## Gallus gallus MAPKAPK2, Non-specific serine/threonine protein kinase [F1NCY7]

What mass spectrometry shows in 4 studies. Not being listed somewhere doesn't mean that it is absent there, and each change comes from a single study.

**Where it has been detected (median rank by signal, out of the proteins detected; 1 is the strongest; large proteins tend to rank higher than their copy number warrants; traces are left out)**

  liver; rank 1400 of 5300 (1 study)
  chondrogenic micromass culture; rank 1700 of 5900 (1 study)
  bursa of Fabricius (Gallus gallus with Reticuloendotheliosis virus); rank 2000 of 5600 (1 study)
  midbrain; rank 2900 of 5800 (1 study)

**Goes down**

  chondrogenic micromass cultures from chicken embryonic limb bud chondroprogenitor cells | day 15 vs day 1 of chondrogenic culture | 1.8x (n=3)